IKBKB, IkappaB kinase, Sus scrofa [A0A287A5Q1]

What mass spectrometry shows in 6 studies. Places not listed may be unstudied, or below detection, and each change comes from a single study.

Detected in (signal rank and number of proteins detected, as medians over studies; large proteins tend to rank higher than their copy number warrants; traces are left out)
- left atrium — rank 1800 of 5200 (1 study)
- jejunum — rank 1600 of 3500 (1 study)
- left ventricle — rank 2000 of 5000 (1 study)
- right atrium — rank 2100 of 5200 (1 study)
- right ventricle — rank 2100 of 5000 (1 study)
- anterior pituitary cells — rank 2500 of 6400 (1 study)
- distal colon — rank 1900 of 3200 (1 study)
- cecum — rank 2200 of 3500 (1 study)
- proximal colon — rank 2300 of 3500 (1 study)
- pancreatic ductal organoids — rank 4100 of 8300 (1 study)
- lung — rank 3700 of 6100 (1 study)
- pituitary gland — rank 4400 of 6400 (1 study)